# PFD0685c – Structural maintenance of chromosomes protein 3 homolog, Plasmodium falciparum

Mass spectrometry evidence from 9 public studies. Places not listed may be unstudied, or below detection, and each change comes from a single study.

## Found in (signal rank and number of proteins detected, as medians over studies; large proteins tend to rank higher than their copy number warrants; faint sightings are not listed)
stage V gametocytes	#620 of 2300 (1 study)
cultured cells	#940 of 3800 (2 studies, 750 to 1100)
asexual blood stage (Plasmodium falciparum with Homo sapiens)	#1200 of 5900 (1 study)
ookinetes	#610 of 1400 (1 study)
gametocytes	#1100 of 3300 (2 studies, 610 to 1600)

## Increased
GD1 knockout vs wild type, day 3 [Plasmodium falciparum gametocytes in cultured human red blood cells]: 1.8x (n=5)
GD1 knockout vs wild type, day 5 [Plasmodium falciparum gametocytes in cultured human red blood cells]: 1.5x (n=5)

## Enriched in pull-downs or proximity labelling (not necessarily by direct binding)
PF3D7_0306100-GFP pull-down vs control beads [GFP-trap pull-downs from nuclear extract of mixed-stage asexual Plasmodium falciparum 3D7 parasites]: 3.2x (n=4)
SPM3-BirA*-GFP pull-down vs parental control pull-down [streptavidin pull-downs from Plasmodium falciparum 3D7-iGP stage III gametocytes grown in human erythrocytes]: 2x (n=3)
PfFBXO1-TurboID with biotin vs without biotin [streptavidin pull-downs from PfFBXO1-TurboID Plasmodium falciparum schizonts]: quantified only in biotin (n=3)